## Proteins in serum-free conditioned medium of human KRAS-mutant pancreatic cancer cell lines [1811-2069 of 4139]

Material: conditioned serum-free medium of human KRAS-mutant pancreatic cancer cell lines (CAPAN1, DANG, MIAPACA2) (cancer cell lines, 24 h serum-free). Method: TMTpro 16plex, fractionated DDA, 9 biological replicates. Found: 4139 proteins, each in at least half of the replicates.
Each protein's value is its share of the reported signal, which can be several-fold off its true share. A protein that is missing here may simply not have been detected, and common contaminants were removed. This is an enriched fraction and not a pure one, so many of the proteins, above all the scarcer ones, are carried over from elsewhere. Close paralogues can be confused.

| rank | gene | protein id | description | share (ppm) | known location |
| --- | --- | --- | --- | --- | --- |
| 1811 | LANCL1 | O43813 | Glutathione S-transferase LANCL1 | 110 | cytoplasm and cell membrane |
| 1812 | EEF1E1 | O43324 | Eukaryotic translation elongation factor 1 epsilon-1 | 110 | cytoplasm and cytosol |
| 1813 | RNF40 | O75150 | E3 ubiquitin-protein ligase BRE1B | 110 | nucleus |
| 1814 | LSM14B | Q9BX40 | Protein LSM14 homolog B | 110 | cytoplasm and cytoplasmic ribonucleoprotein granule |
| 1815 | PLA2G15 | Q8NCC3 | Lysosomal phospholipase A and acyltransferase | 110 | lysosome and secreted |
| 1816 | TXLNG | Q9NUQ3 | Gamma-taxilin | 110 | nucleus and cytoplasm |
| 1817 | EFNB2 | P52799 | Ephrin-B2 | 110 | cell membrane and cell junction |
| 1818 | CNBP | P62633 | CCHC-type zinc finger nucleic acid binding protein | 110 | nucleus and cytoplasm |
| 1819 | AGR2 | O95994 | Anterior gradient protein 2 homolog | 110 | secreted and endoplasmic reticulum |
| 1820 | JAG1 | P78504 | Protein jagged-1 | 110 | membrane and cell membrane |
| 1821 | PYCARD | Q9ULZ3 | Apoptosis-associated speck-like protein containing a CARD | 110 | cytoplasm and inflammasome |
| 1822 | MYCBP | Q99417 | c-Myc-binding protein | 110 | cytoplasm and nucleus |
| 1823 | POLR2G | P62487 | DNA-directed RNA polymerase II subunit RPB7 | 110 | nucleus |
| 1824 | BOLA2 | Q9H3K6 | BolA-like protein 2 | 110 | cytoplasm and nucleus |
| 1825 | UBXN7 | O94888 | UBX domain-containing protein 7 | 110 | nucleus |
| 1826 | MPRIP | Q6WCQ1 | Myosin phosphatase Rho-interacting protein | 110 | cytoplasm and cytoskeleton |
| 1827 | ELOC | Q15369 | Elongin-C | 110 | nucleus |
| 1828 | QDPR | P09417 | Dihydropteridine reductase | 110 |  |
| 1829 | APOE | P02649 | Apolipoprotein E | 110 | secreted and extracellular space |
| 1830 | SIL1 | Q9H173 | Nucleotide exchange factor SIL1 | 110 | endoplasmic reticulum |
| 1831 | PRPF6 | O94906 | Pre-mRNA-processing factor 6 | 110 | nucleus and nucleoplasm |
| 1832 | RPS27L | Q71UM5 | Ribosomal protein eS27-like | 110 |  |
| 1833 | ARRDC1 | Q8N5I2 | Arrestin domain-containing protein 1 | 110 | cell membrane |
| 1834 | ESF1 | Q9H501 | ESF1 homolog | 110 | nucleus and nucleolus |
| 1835 | TACC3 | Q9Y6A5 | Transforming acidic coiled-coil-containing protein 3 | 110 | cytoplasm and cytoskeleton |
| 1836 | ZC3H14 | Q6PJT7 | Zinc finger CCCH domain-containing protein 14 | 110 | nucleus and cytoplasm |
| 1837 | TOR1AIP1 | Q5JTV8 | Torsin-1A-interacting protein 1 | 110 | nucleus |
| 1838 | LAMP1 | P11279 | Lysosome-associated membrane glycoprotein 1 | 110 | lysosome and endosome membrane |
| 1839 | SYMPK | Q92797 | Symplekin | 110 | cytoplasm and cytoskeleton |
| 1840 | EPS8L2 | Q9H6S3 | Epidermal growth factor receptor kinase substrate 8-like protein 2 | 110 | cytoplasm and cell projection |
| 1841 | NUDCD3 | Q8IVD9 | NudC domain-containing protein 3 | 110 |  |
| 1842 | CDH13 | P55290 | Cadherin-13 | 110 | cell membrane and cytoplasm |
| 1843 | PWP1 | Q13610 | Periodic tryptophan protein 1 homolog | 110 | nucleus and nucleolus |
| 1844 | MAP7D1 | Q3KQU3 | MAP7 domain-containing protein 1 | 110 | cytoplasm and cytoskeleton |
| 1845 | PPM1F | P49593 | Protein phosphatase 1F | 110 |  |
| 1846 | NECTIN1 | Q15223 | Nectin-1 | 110 | cell membrane and cell junction |
| 1847 | CSTF1 | Q05048 | Cleavage stimulation factor subunit 1 | 110 | nucleus |
| 1848 | ALDH16A1 | Q8IZ83 | Aldehyde dehydrogenase family 16 member A1 | 110 |  |
| 1849 | ARMT1 | Q9H993 | Damage-control phosphatase ARMT1 | 110 |  |
| 1850 | SNX1 | Q13596 | Sorting nexin-1 | 110 | endosome membrane and Golgi |
| 1851 | FUBP3 | Q96I24 | Far upstream element-binding protein 3 | 110 | nucleus |
| 1852 | PROCR | Q9UNN8 | Endothelial protein C receptor | 110 | membrane |
| 1853 | MIA3 | Q5JRA6 | Transport and Golgi organization protein 1 homolog | 110 | endoplasmic reticulum |
| 1854 | MAD2L1 | Q13257 | Mitotic spindle assembly checkpoint protein MAD2A | 110 | nucleus and chromosome |
| 1855 | SAP30BP | Q9UHR5 | SAP30-binding protein | 110 | nucleus |
| 1856 | IL18 | Q14116 | Interleukin-18 | 110 | cytoplasm and cytosol |
| 1857 | NUDT1 | P36639 | Oxidized purine nucleoside triphosphate hydrolase | 110 | cytoplasm and cytosol |
| 1858 | RAB10 | P61026 | Ras-related protein Rab-10 | 110 | cytoplasmic vesicle membrane and Golgi |
| 1859 | CLIP2 | Q9UDT6 | CAP-Gly domain-containing linker protein 2 | 110 | cytoplasm and cytoskeleton |
| 1860 | MGAT2 | Q10469 | Alpha-1,6-mannosyl-glycoprotein 2-beta-N-acetylglucosaminyltransferase | 110 | Golgi |
| 1861 | POFUT1 | Q9H488 | GDP-fucose protein O-fucosyltransferase 1 | 110 | endoplasmic reticulum |
| 1862 | TRIP6 | Q15654 | Thyroid receptor-interacting protein 6 | 110 | cytoplasm and cytoskeleton |
| 1863 | MAN2B2 | Q9Y2E5 | Epididymis-specific alpha-mannosidase | 110 | secreted |
| 1864 | SEC13 | P55735 | Protein SEC13 homolog | 110 | cytoplasmic vesicle and copii-coated vesicle membrane |
| 1865 | TNFRSF11B | O00300 | Tumor necrosis factor receptor superfamily member 11B | 110 | secreted |
| 1866 | OLFML3 | Q9NRN5 | Olfactomedin-like protein 3 | 110 | secreted |
| 1867 | OS9 | Q13438 | Protein OS-9 | 110 | endoplasmic reticulum |
| 1868 | PRCC | Q92733 | Proline-rich protein PRCC | 110 | nucleus |
| 1869 | POP1 | Q99575 | Ribonucleases P/MRP protein subunit POP1 | 110 | nucleus and nucleolus |
| 1870 | ELP1 | O95163 | Elongator complex protein 1 | 110 | cytoplasm and nucleus |
| 1871 | FAM98B | Q52LJ0 | Protein FAM98B | 110 | nucleus and cytoplasm |
| 1872 | CTBS | Q01459 | Di-N-acetylchitobiase | 110 | lysosome |
| 1873 | RBM28 | Q9NW13 | RNA-binding protein 28 | 110 | nucleus and nucleolus |
| 1874 | TMPO | P42166 | Lamina-associated polypeptide 2, isoform alpha | 110 | nucleus and chromosome |
| 1875 | SNAP29 | O95721 | Synaptosomal-associated protein 29 | 110 | cytoplasm and Golgi |
| 1876 | GLB1 | P16278 | Beta-galactosidase | 110 | lysosome and cytoplasm |
| 1877 | WNK1 | Q9H4A3 | Serine/threonine-protein kinase WNK1 | 110 | cytoplasm and nucleus |
| 1878 | DDX10 | Q13206 | Probable ATP-dependent RNA helicase DDX10 | 110 | cytoplasm and nucleus |
| 1879 | STX7 | O15400 | Syntaxin-7 | 110 | early endosome membrane |
| 1880 | MYG1 | Q9HB07 | MYG1 exonuclease | 110 | nucleus and nucleoplasm |
| 1881 | H1-2 | P16403 | Histone H1.2 | 110 | nucleus and chromosome |
| 1882 | B4GALT1 | P15291 | Beta-1,4-galactosyltransferase 1 | 110 | Golgi and cell membrane |
| 1883 | PAWR | Q96IZ0 | PRKC apoptosis WT1 regulator protein | 110 | cytoplasm and nucleus |
| 1884 | BRK1 | Q8WUW1 | Protein BRICK1 | 110 | cytoplasm and cytoskeleton |
| 1885 | ASAH1 | Q13510 | Acid ceramidase | 110 | lysosome and secreted |
| 1886 | B4GALT4 | O60513 | Beta-1,4-galactosyltransferase 4 | 100 | Golgi and secreted |
| 1887 | NQO2 | P16083 | Ribosyldihydronicotinamide dehydrogenase [quinone] | 100 | cytoplasm |
| 1888 | RFC1 | P35251 | Replication factor C subunit 1 | 100 | nucleus |
| 1889 | HIBADH | P31937 | 3-hydroxyisobutyrate dehydrogenase, mitochondrial | 100 | mitochondrion |
| 1890 | PCLAF | Q15004 | PCNA-associated factor | 100 | nucleus and cytoplasm |
| 1891 | UQCRH | P07919 | Cytochrome b-c1 complex subunit 6, mitochondrial | 100 | mitochondrion |
| 1892 | SMARCC1 | Q92922 | SWI/SNF complex subunit SMARCC1 | 100 | nucleus and cytoplasm |
| 1893 | UCHL5 | Q9Y5K5 | Ubiquitin carboxyl-terminal hydrolase isozyme L5 | 100 | cytoplasm and nucleus |
| 1894 | SNX2 | O60749 | Sorting nexin-2 | 100 | early endosome membrane and cell projection |
| 1895 | NUDT9 | Q9BW91 | ADP-ribose pyrophosphatase, mitochondrial | 100 | mitochondrion |
| 1896 | POLR1A | O95602 | DNA-directed RNA polymerase I subunit RPA1 | 100 | nucleus and nucleolus |
| 1897 | PPP3R1 | P63098 | Calcineurin subunit B type 1 | 100 | cytoplasm and cytosol |
| 1898 | CHLSN | Q9BRJ6 | Protein cholesin | 100 | secreted |
| 1899 | TMA7 | Q9Y2S6 | Translation machinery-associated protein 7 | 100 |  |
| 1900 | HP1BP3 | Q5SSJ5 | Heterochromatin protein 1-binding protein 3 | 100 | nucleus and chromosome |
| 1901 | EIF2B4 | Q9UI10 | Translation initiation factor eIF2B subunit delta | 100 | cytoplasm and cytosol |
| 1902 | ENSEMBL:ENSBTAP00000018229 | ENSEMBL:ENSBTAP00000018229 | (Bos taurus) 54 kDa protein | 100 |  |
| 1903 | H3-3A | P84243 | Histone H3.3 | 100 | nucleus and chromosome |
| 1904 | SAP18 | O00422 | Histone deacetylase complex subunit SAP18 | 100 | nucleus and cytoplasm |
| 1905 | FERMT2 | Q96AC1 | Fermitin family homolog 2 | 100 | cytoplasm and cell cortex |
| 1906 | SCPEP1 | Q9HB40 | Retinoid-inducible serine carboxypeptidase | 100 | secreted |
| 1907 | PFKM | P08237 | ATP-dependent 6-phosphofructokinase, muscle type | 100 | cytoplasm |
| 1908 | UHRF1 | Q96T88 | E3 ubiquitin-protein ligase UHRF1 | 100 | nucleus |
| 1909 | PDS5A | Q29RF7 | Sister chromatid cohesion protein PDS5 homolog A | 100 | nucleus |
| 1910 | CSNK1A1 | P48729 | Casein kinase I isoform alpha | 100 | cytoplasm and cytoskeleton |
| 1911 | TIAL1 | Q01085 | Nucleolysin TIAR | 100 | nucleus and cytoplasm |
| 1912 | NEK9 | Q8TD19 | Serine/threonine-protein kinase Nek9 | 100 | cytoplasm and nucleus |
| 1913 | CDK5RAP3 | Q96JB5 | CDK5 regulatory subunit-associated protein 3 | 100 | endoplasmic reticulum and cytoplasm |
| 1914 | CPSF3 | Q9UKF6 | Cleavage and polyadenylation specificity factor subunit 3 | 100 | nucleus |
| 1915 | UBAP2 | Q5T6F2 | Ubiquitin-associated protein 2 | 100 | nucleus and chromosome |
| 1916 | BOD1L1 | Q8NFC6 | Biorientation of chromosomes in cell division protein 1-like 1 | 100 | chromosome |
| 1917 | STK24 | Q9Y6E0 | Serine/threonine-protein kinase 24 | 100 | cytoplasm and nucleus |
| 1918 | FAM107B | Q9H098 | Protein FAM107B | 100 |  |
| 1919 | SRSF10 | O75494 | Serine/arginine-rich splicing factor 10 | 100 | nucleus and cytoplasm |
| 1920 | TWSG1 | Q9GZX9 | Twisted gastrulation protein homolog 1 | 100 | secreted |
| 1921 | DDX18 | Q9NVP1 | ATP-dependent RNA helicase DDX18 | 100 | nucleus and nucleolus |
| 1922 | LIN7C | Q9NUP9 | Protein lin-7 homolog C | 100 | cell membrane and basolateral cell membrane |
| 1923 | NUP214 | P35658 | Nuclear pore complex protein Nup214 | 100 | nucleus and nuclear pore complex |
| 1924 | DDR1 | Q08345 | Epithelial discoidin domain-containing receptor 1 | 100 | cell membrane and secreted |
| 1925 | PDE12 | Q6L8Q7 | 2',5'-phosphodiesterase 12 | 100 | mitochondrion |
| 1926 | POLR2D | O15514 | DNA-directed RNA polymerase II subunit RPB4 | 100 | nucleus |
| 1927 | BCAR1 | P56945 | Breast cancer anti-estrogen resistance protein 1 | 100 | cell junction and focal adhesion |
| 1928 | RAB35 | Q15286 | Ras-related protein Rab-35 | 100 | cell membrane and membrane |
| 1929 | UBE2V1 | Q13404 | Ubiquitin-conjugating enzyme E2 variant 1 | 100 | nucleus |
| 1930 | LSM7 | Q9UK45 | U6 snRNA-associated Sm-like protein LSm7 | 100 | nucleus |
| 1931 | SLC39A10 | Q9ULF5 | Zinc transporter ZIP10 | 100 | cell membrane and apical cell membrane |
| 1932 | LBR | Q14739 | Delta(14)-sterol reductase LBR | 100 | nucleus and endoplasmic reticulum |
| 1933 | NUP37 | Q8NFH4 | Nucleoporin Nup37 | 100 | chromosome and centromere |
| 1934 | PTRHD1 | Q6GMV3 | Putative peptidyl-tRNA hydrolase PTRHD1 | 100 |  |
| 1935 | ARF4 | P18085 | ADP-ribosylation factor 4 | 100 | Golgi and membrane |
| 1936 | ANGPTL4 | Q9BY76 | Angiopoietin-related protein 4 | 100 | secreted and extracellular space |
| 1937 | HLA-C | P10321 | HLA class I histocompatibility antigen, C alpha chain | 100 | cell membrane and endoplasmic reticulum |
| 1938 | PES1 | O00541 | Pescadillo homolog | 100 | nucleus and nucleolus |
| 1939 | KIF23 | Q02241 | Kinesin-like protein KIF23 | 100 | nucleus and cytoplasm |
| 1940 | RAI14 | Q9P0K7 | Ankycorbin | 100 | cytoplasm and cytoskeleton |
| 1941 | DNTTIP2 | Q5QJE6 | Deoxynucleotidyltransferase terminal-interacting protein 2 | 100 | nucleus and nucleolus |
| 1942 | FKBP2 | P26885 | Peptidyl-prolyl cis-trans isomerase FKBP2 | 100 | endoplasmic reticulum |
| 1943 | POLR2A | P24928 | DNA-directed RNA polymerase II subunit RPB1 | 100 | nucleus and cytoplasm |
| 1944 | BICD2 | Q8TD16 | Protein bicaudal D homolog 2 | 100 | Golgi and cytoplasm |
| 1945 | UBE2H | P62256 | Ubiquitin-conjugating enzyme E2 H | 99 |  |
| 1946 | NOP16 | Q9Y3C1 | Nucleolar protein 16 | 99 | nucleus and nucleolus |
| 1947 | ADAMTS12 | P58397 | A disintegrin and metalloproteinase with thrombospondin motifs 12 | 99 | secreted and extracellular space |
| 1948 | U2AF1 | Q01081 | Splicing factor U2AF 35 kDa subunit | 99 | nucleus |
| 1949 | HBS1L | Q9Y450 | HBS1-like protein | 99 | cytoplasm |
| 1950 | SEC23IP | Q9Y6Y8 | SEC23-interacting protein | 98 | cytoplasmic vesicle and copii-coated vesicle membrane |
| 1951 | IFI30 | P13284 | Gamma-interferon-inducible lysosomal thiol reductase | 98 | secreted and lysosome |
| 1952 | NUP98 | P52948 | Nuclear pore complex protein Nup98-Nup96 | 98 | nucleus and nuclear pore complex |
| 1953 | RPL37A | P61513 | Large ribosomal subunit protein eL43 | 98 | cytoplasm |
| 1954 | AK3 | Q9UIJ7 | GTP:AMP phosphotransferase AK3, mitochondrial | 98 | mitochondrion |
| 1955 | SRA1 | Q9HD15 | Steroid receptor RNA activator 1 | 98 | nucleus and cytoplasm |
| 1956 | NELFE | P18615 | Negative elongation factor E | 98 | nucleus and chromosome |
| 1957 | GTF2A1 | P52655 | Transcription initiation factor IIA subunit 1 | 98 | nucleus |
| 1958 | DYNLRB1 | Q9NP97 | Dynein light chain roadblock-type 1 | 98 | cytoplasm and cytoskeleton |
| 1959 | POLR2E | P19388 | DNA-directed RNA polymerases I, II, and III subunit RPABC1 | 98 | nucleus and nucleolus |
| 1960 | PAIP1 | Q9H074 | Polyadenylate-binding protein-interacting protein 1 | 98 | cytoplasm |
| 1961 | EXOSC9 | Q06265 | Exosome complex component RRP45 | 98 | cytoplasm and nucleus |
| 1962 | MBNL1 | Q9NR56 | Muscleblind-like protein 1 | 98 | nucleus and cytoplasm |
| 1963 | PTPN1 | P18031 | Tyrosine-protein phosphatase non-receptor type 1 | 98 | endoplasmic reticulum |
| 1964 | CPNE1 | Q99829 | Copine-1 | 98 | nucleus and cytoplasm |
| 1965 | HNRNPU | Q00839 | Heterogeneous nuclear ribonucleoprotein U | 97 | nucleus and chromosome |
| 1966 | KPNA3 | O00505 | Importin subunit alpha-4 | 97 | cytoplasm and nucleus |
| 1967 | RCN3 | Q96D15 | Reticulocalbin-3 | 97 | endoplasmic reticulum |
| 1968 | RPP30 | P78346 | Ribonuclease P protein subunit p30 | 97 | nucleus and nucleolus |
| 1969 | LZIC | Q8WZA0 | Protein LZIC | 97 |  |
| 1970 | PBK | Q96KB5 | Lymphokine-activated killer T-cell-originated protein kinase | 97 |  |
| 1971 | NAPG | Q99747 | Gamma-soluble NSF attachment protein | 97 | membrane and Golgi |
| 1972 | SVIL | O95425 | Supervillin | 97 | cell membrane and cytoplasm |
| 1973 | GAPVD1 | Q14C86 | GTPase-activating protein and VPS9 domain-containing protein 1 | 97 | membrane and endosome |
| 1974 | HINT1 | P49773 | Adenosine 5'-monophosphoramidase HINT1 | 97 | cytoplasm and nucleus |
| 1975 | TXNDC9 | O14530 | Thioredoxin domain-containing protein 9 | 97 | cytoplasm and nucleus |
| 1976 | GABARAPL2 | P60520 | Gamma-aminobutyric acid receptor-associated protein-like 2 | 97 | cytoplasmic vesicle and autophagosome |
| 1977 | MISP | Q8IVT2 | Mitotic interactor and substrate of PLK1 | 97 | cell junction and focal adhesion |
| 1978 | SHISA5 | Q8N114 | Protein shisa-5 | 97 | endoplasmic reticulum and nucleus |
| 1979 | SIN3A | Q96ST3 | Paired amphipathic helix protein Sin3a | 97 | nucleus and nucleolus |
| 1980 | SLC7A5 | Q01650 | Large neutral amino acids transporter small subunit 1 | 97 | apical cell membrane and cell membrane |
| 1981 | PCBD1 | P61457 | Pterin-4-alpha-carbinolamine dehydratase | 96 | cytoplasm and nucleus |
| 1982 | ADD1 | P35611 | Alpha-adducin | 96 | cytoplasm and cytoskeleton |
| 1983 | MASP1 | P48740 | Mannan-binding lectin serine protease 1 | 96 | secreted |
| 1984 | THOC1 | Q96FV9 | THO complex subunit 1 | 96 | nucleus and nucleoplasm |
| 1985 | CWC27 | Q6UX04 | Spliceosome-associated protein CWC27 homolog | 96 | nucleus |
| 1986 | CCNK | O75909 | Cyclin-K | 96 | nucleus |
| 1987 | TFAM | Q00059 | Transcription factor A, mitochondrial | 96 | mitochondrion |
| 1988 | LRRFIP2 | Q9Y608 | Leucine-rich repeat flightless-interacting protein 2 | 95 |  |
| 1989 | B4GAT1 | O43505 | Beta-1,4-glucuronyltransferase 1 | 95 | Golgi |
| 1990 | DNAJC13 | O75165 | DnaJ homolog subfamily C member 13 | 95 | early endosome and early endosome membrane |
| 1991 | THYN1 | Q9P016 | Thymocyte nuclear protein 1 | 95 | nucleus |
| 1992 | TIMM10 | P62072 | Mitochondrial import inner membrane translocase subunit Tim10 | 95 | mitochondrion |
| 1993 | ELAC2 | Q9BQ52 | Zinc phosphodiesterase ELAC protein 2 | 95 | mitochondrion and nucleus |
| 1994 | CSTF2 | P33240 | Cleavage stimulation factor subunit 2 | 95 | nucleus |
| 1995 | PPP4R2 | Q9NY27 | Serine/threonine-protein phosphatase 4 regulatory subunit 2 | 95 | cytoplasm and cytoskeleton |
| 1996 | GCNT2 | Q8N0V5 | N-acetyllactosaminide beta-1,6-N-acetylglucosaminyl-transferase | 95 | Golgi |
| 1997 | LYPLA1 | O75608 | Acyl-protein thioesterase 1 | 95 | cytoplasm and cell membrane |
| 1998 | TRNT1 | Q96Q11 | CCA tRNA nucleotidyltransferase 1, mitochondrial | 95 | mitochondrion and cytoplasm |
| 1999 | ACTC1 | P68032 | Actin, alpha cardiac muscle 1 | 95 | cytoplasm and cytoskeleton |
| 2000 | ARRB1 | P49407 | Beta-arrestin-1 | 94 | cytoplasm and nucleus |
| 2001 | ABHD14B | Q96IU4 | Putative protein-lysine deacylase ABHD14B | 94 | cytoplasm and nucleus |
| 2002 | STRN | O43815 | Striatin | 94 | cytoplasm and membrane |
| 2003 | DNAAF5 | Q86Y56 | Dynein axonemal assembly factor 5 | 94 | cytoplasm and dynein axonemal particle |
| 2004 | TRMT112 | Q9UI30 | Multifunctional methyltransferase subunit TRM112-like protein | 94 | nucleus and nucleoplasm |
| 2005 | DLGAP5 | Q15398 | Disks large-associated protein 5 | 94 | nucleus and cytoplasm |
| 2006 | SEC22B | O75396 | Vesicle-trafficking protein SEC22b | 94 | endoplasmic reticulum and Golgi |
| 2007 | MPST | P25325 | 3-mercaptopyruvate sulfurtransferase | 94 | cytoplasm and mitochondrion |
| 2008 | OSMR | Q99650 | Oncostatin-M-specific receptor subunit beta | 93 | membrane |
| 2009 | SUMO3 | P55854 | Small ubiquitin-related modifier 3 | 93 | cytoplasm and nucleus |
| 2010 | DTYMK | P23919 | Thymidylate kinase | 93 |  |
| 2011 | SCUBE3 | Q8IX30 | Signal peptide, CUB and EGF-like domain-containing protein 3 | 93 | secreted and cell surface |
| 2012 | DCTD | P32321 | Deoxycytidylate deaminase | 93 |  |
| 2013 | TCN2 | P20062 | Transcobalamin-2 | 93 | secreted |
| 2014 | ATP5PF | P18859 | ATP synthase peripheral stalk subunit F6, mitochondrial | 93 | mitochondrion |
| 2015 | RAB5C | P51148 | Ras-related protein Rab-5C | 93 | cell membrane and early endosome membrane |
| 2016 | POLE3 | Q9NRF9 | DNA polymerase epsilon subunit 3 | 93 | nucleus |
| 2017 | DCBLD2 | Q96PD2 | Discoidin, CUB and LCCL domain-containing protein 2 | 93 | membrane |
| 2018 | RPS26 | P62854 | Small ribosomal subunit protein eS26 | 92 | cytoplasm and cytosol |
| 2019 | LSM12 | Q3MHD2 | Protein LSM12 | 92 | cytoplasm |
| 2020 | EFEMP2 | O95967 | EGF-containing fibulin-like extracellular matrix protein 2 | 92 | secreted and extracellular space |
| 2021 | HYI | Q5T013 | Putative hydroxypyruvate isomerase | 92 |  |
| 2022 | GMDS | O60547 | GDP-mannose 4,6 dehydratase | 92 |  |
| 2023 | FBLN5 | Q9UBX5 | Fibulin-5 | 92 | secreted and extracellular space |
| 2024 | WDR33 | Q9C0J8 | pre-mRNA 3' end processing protein WDR33 | 92 | nucleus |
| 2025 | GLUL | P15104 | Glutamine synthetase | 92 | cytoplasm and cytosol |
| 2026 | MESD | Q14696 | LRP chaperone MESD | 92 | endoplasmic reticulum |
| 2027 | HNRNPH2 | P55795 | Heterogeneous nuclear ribonucleoprotein H2 | 92 | nucleus and nucleoplasm |
| 2028 | FAM20C | Q8IXL6 | Extracellular serine/threonine protein kinase FAM20C | 92 | Golgi and secreted |
| 2029 | RRP1B | Q14684 | Ribosomal RNA processing protein 1 homolog B | 92 | nucleus and nucleolus |
| 2030 | SGSH | P51688 | N-sulphoglucosamine sulphohydrolase | 92 | lysosome |
| 2031 | ERBIN | Q96RT1 | Erbin | 92 | cell junction and hemidesmosome |
| 2032 | ASH2L | Q9UBL3 | Set1/Ash2 histone methyltransferase complex subunit ASH2 | 92 | nucleus |
| 2033 | SAAL1 | Q96ER3 | Protein SAAL1 | 92 | nucleus |
| 2034 | PSPH | P78330 | Phosphoserine phosphatase | 92 | cytoplasm and cytosol |
| 2035 | POLD3 | Q15054 | DNA polymerase delta subunit 3 | 91 | cytoplasm and nucleus |
| 2036 | ZNF207 | O43670 | BUB3-interacting and GLEBS motif-containing protein ZNF207 | 91 | nucleus and chromosome |
| 2037 | TERF2IP | Q9NYB0 | Telomeric repeat-binding factor 2-interacting protein 1 | 91 | nucleus and cytoplasm |
| 2038 | PTK2 | Q05397 | Focal adhesion kinase 1 | 91 | cell junction and focal adhesion |
| 2039 | SPR | P35270 | Sepiapterin reductase | 91 | cytoplasm |
| 2040 | PAPOLA | P51003 | Poly(A) polymerase alpha | 91 | cytoplasm and nucleus |
| 2041 | AAMDC | Q9H7C9 | Mth938 domain-containing protein | 91 | cytoplasm |
| 2042 | PPCS | Q9HAB8 | Phosphopantothenate--cysteine ligase | 91 |  |
| 2043 | FTSJ3 | Q8IY81 | pre-rRNA 2'-O-ribose RNA methyltransferase FTSJ3 | 91 | nucleus and nucleolus |
| 2044 | TSR1 | Q2NL82 | Pre-rRNA-processing protein TSR1 homolog | 91 | nucleus and nucleolus |
| 2045 | TIGAR | Q9NQ88 | Fructose-2,6-bisphosphatase TIGAR | 91 | cytoplasm and nucleus |
| 2046 | CRIP2 | P52943 | Cysteine-rich protein 2 | 90 |  |
| 2047 | LOX | P28300 | Protein-lysine 6-oxidase | 90 | secreted and extracellular space |
| 2048 | ROCK1 | Q13464 | Rho-associated protein kinase 1 | 90 | cytoplasm and cytoskeleton |
| 2049 | NLE1 | Q9NVX2 | Notchless protein homolog 1 | 90 | nucleus and nucleolus |
| 2050 | ETFA | P13804 | Electron transfer flavoprotein subunit alpha, mitochondrial | 90 | mitochondrion |
| 2051 | TGFBR3 | Q03167 | Transforming growth factor beta receptor type 3 | 90 | cell membrane and secreted |
| 2052 | SRSF5 | Q13243 | Serine/arginine-rich splicing factor 5 | 90 | nucleus |
| 2053 | RABGGTA | Q92696 | Geranylgeranyl transferase type-2 subunit alpha | 90 |  |
| 2054 | HMGN5 | P82970 | High mobility group nucleosome-binding domain-containing protein 5 | 90 | nucleus |
| 2055 | DCTN4 | Q9UJW0 | Dynactin subunit 4 | 90 | cytoplasm and cytoskeleton |
| 2056 | MAP2K2 | P36507 | Dual specificity mitogen-activated protein kinase kinase 2 | 89 | cytoplasm and membrane |
| 2057 | SCAF4 | O95104 | SR-related and CTD-associated factor 4 | 89 | nucleus |
| 2058 | COPG2 | Q9UBF2 | Coatomer subunit gamma-2 | 89 | cytoplasm and cytosol |
| 2059 | STOM | P27105 | Stomatin | 89 | cell membrane and cytoplasm |
| 2060 | POLD1 | P28340 | DNA polymerase delta catalytic subunit | 89 | nucleus |
| 2061 | NRBP1 | Q9UHY1 | Nuclear receptor-binding protein | 89 | cytoplasm and cell cortex |
| 2062 | RPL29 | P47914 | Large ribosomal subunit protein eL29 | 89 | cytoplasm |
| 2063 | STK10 | O94804 | Serine/threonine-protein kinase 10 | 89 | cell membrane |
| 2064 | CNOT3 | O75175 | CCR4-NOT transcription complex subunit 3 | 89 | cytoplasm and nucleus |
| 2065 | SNRPC | P09234 | U1 small nuclear ribonucleoprotein C | 89 | nucleus |
| 2066 | CCS | O14618 | Copper chaperone for superoxide dismutase | 89 | cytoplasm |
| 2067 | VASN | Q6EMK4 | Vasorin | 89 | membrane and secreted |
| 2068 | SEC24D | O94855 | Protein transport protein Sec24D | 89 | cytoplasmic vesicle and copii-coated vesicle membrane |
| 2069 | MUC5B | Q9HC84 | Mucin-5B | 89 | secreted |